Title: Tartaric acid

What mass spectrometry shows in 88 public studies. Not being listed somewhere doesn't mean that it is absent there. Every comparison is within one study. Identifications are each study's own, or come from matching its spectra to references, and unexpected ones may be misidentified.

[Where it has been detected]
- blood plasma (Homo sapiens) — 11 studies
- feces (Homo sapiens) — 8 studies
- blood serum (Homo sapiens) — 7 studies
- liver (Mus musculus) — 7 studies
- urine (Homo sapiens) — 6 studies
- leaf (Lactuca sativa) — 3 studies
- kidney (Mus musculus) — 3 studies
- blood serum (Mus musculus) — 3 studies
- cultured cells (Escherichia coli) — 2 studies
- liver (Homo sapiens) — 2 studies
- HEK293T cells (Homo sapiens) — 2 studies
- feces (Mus musculus) — 2 studies
- feces (microbial community with Homo sapiens) — 2 studies
- cultured cells (Acinetobacter johnsonii) — 1 study
- cultured cells (Acinetobacter radioresistens) — 1 study
- plant tissue (Aconitum carmichaelii) — 1 study
- whole animal (Aphaenogaster picea) — 1 study
- L1 larva (Caenorhabditis elegans) — 1 study
- plant tissue (Cercis glabra) — 1 study
- plant tissue (Clematis chinensis) — 1 study
- mother bulb (Corydalis yanhusuo) — 1 study
- son bulb (Corydalis yanhusuo) — 1 study
- root (Cynodon transvaalensis with Belonolaimus longicaudatus) — 1 study
- larva (Danio rerio) — 1 study
- brain (Danio rerio) — 1 study
- eye (Danio rerio) — 1 study
- fin (Danio rerio) — 1 study
- heart (Danio rerio) — 1 study
- intestine (Danio rerio) — 1 study
- liver (Danio rerio) — 1 study
- muscle (Danio rerio) — 1 study
- blood serum (Danio rerio) — 1 study
- edible part (Daucus carota) — 1 study
- larva (Duponchelia fovealis with Beauveria bassiana) — 1 study
- fruit (Eriobotrya japonica) — 1 study
- latex (Hevea brasiliensis) — 1 study
- keratinocytes (Homo sapiens) — 1 study
- breast milk (Homo sapiens) — 1 study
- jejunum lumen (Homo sapiens) — 1 study
- saliva (Homo sapiens) — 1 study
- cerebrospinal fluid (Homo sapiens) — 1 study
- CAR-T cells (Homo sapiens) — 1 study
- IMR-90 cells (Homo sapiens) — 1 study
- clear cell renal cell carcinoma (Homo sapiens) — 1 study
- kidney (Homo sapiens) — 1 study
- edible part (Lactuca sativa) — 1 study
- seed (Lens culinaris) — 1 study
- pupa (Megachile rotundata) — 1 study
- cultured cells (Mortierella alpina) — 1 study
- bone marrow (Mus musculus) — 1 study
- lung (Mus musculus) — 1 study
- cecal contents (Mus musculus) — 1 study
- cecal contents (Mus musculus with Clostridioides difficile) — 1 study
- bone marrow-derived macrophages (Mus musculus) — 1 study
- urine (Mus musculus with Bacteroides thetaiotaomicron) — 1 study
- urine (Mus musculus with Clostridium sporogenes) — 1 study
- cecum (Mus musculus) — 1 study
- cecum (Mus musculus with microbial community) — 1 study
- heart ventricle (Mus musculus) — 1 study
- skeletal muscle (Mus musculus) — 1 study
- subcutaneous adipose tissue (Mus musculus) — 1 study
- colon contents (Mus musculus) — 1 study
- blood plasma (Mus musculus) — 1 study
- brain (Mus musculus) — 1 study
- edible part (Ocimum basilicum) — 1 study
- leaf (Ocimum basilicum) — 1 study
- plant tissue (Perilla frutescens) — 1 study
- plant tissue (Persicaria chinensis) — 1 study
- several tissues (Pterocarpus macrocarpus) — 1 study
- brain (Rattus norvegicus) — 1 study
- liver (Rattus norvegicus) — 1 study
- urine (Rattus norvegicus) — 1 study
- cultured cells (Saccharomyces cerevisiae) — 1 study
- mixed tissues (Sagittaria trifolia) — 1 study
- mixed tissues (Syzygium hancei) — 1 study
- plant tissue (Tamarindus indica) — 1 study
- flag leaf (Triticum aestivum) — 1 study
- seed (Vigna unguiculata) — 1 study
- wine (Vitis vinifera) — 1 study
- dental plaque (microbial community with Homo sapiens) — 1 study

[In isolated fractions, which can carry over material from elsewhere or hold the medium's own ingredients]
- cultured cells, culture medium (Acinetobacter johnsonii) — 1 study
- cultured cells, culture medium (Acinetobacter radioresistens) — 1 study
- breast milk, fat fraction (Homo sapiens) — 1 study
- breast milk, skim fraction (Homo sapiens) — 1 study
- CAR-T cells, culture medium (Homo sapiens) — 1 study
- HL-1 cells, culture medium (Mus musculus) — 1 study

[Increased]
- high-fat diet vs normal diet [blood plasma of C57BL/6 mice]: quantified only in high-fat diet (n=5)
- necrotizing soft-tissue infection vs non-infected controls [human EDTA blood plasma]: 1.6× (n=24)
- 14SM colonization vs germ-free, both on fiber-free diet [cecal contents of BALB/c mice colonized with a 14-member synthetic human gut microbiota vs cecal contents of germ-free BALB/c mice]: 4× (n=4)
- 0.1% Kleenol 30 vs untreated [cell-free culture broth of Acinetobacter johnsonii 2P08AA grown in 0.2x M9 medium with 25 µM Fe and ethanol]: 5.8× (n=3)

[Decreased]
- 30 h after C. difficile challenge vs before challenge [cecal content of cefoperazone-treated adult C57BL/6 mice]: 2.2× (n=7)
- fiber-rich vs fiber-free diet, both colonized with 14SM [cecal contents of BALB/c mice colonized with a 14-member synthetic human gut microbiota]: quantified only in 14SM fiber-free (n=4)
- age 2 months vs birth [feces of infants and young children]: 15× (n=40)
- age 6 months vs birth [feces of infants and young children]: 12× (n=40)
- age 24 months vs birth [feces of infants and young children]: 40× (n=40)
- Altered Schaedler Flora colonization vs germ-free [feces of adult C57BL/6 mice]: 2.3× (n=7)
- specific-pathogen-free microbiota vs germ-free [feces of adult C57BL/6 mice]: 2.1× (n=6)
- high temperature vs control temperature, 7 days [flag leaves of bread wheat cultivar Sonalika]: 1.9× (n=6)
- maturity period vs expansion period [mother bulbs of field-grown Corydalis yanhusuo]: 4.3× (n=3)
- melanized pupae vs red-eye pupae [whole pupae of the alfalfa leafcutting bee Megachile rotundata]: 2× (n=20)
- soaked 5 h vs control (unsoaked) seeds [seeds of cowpea (Vigna unguiculata)]: 1.7× (n=3)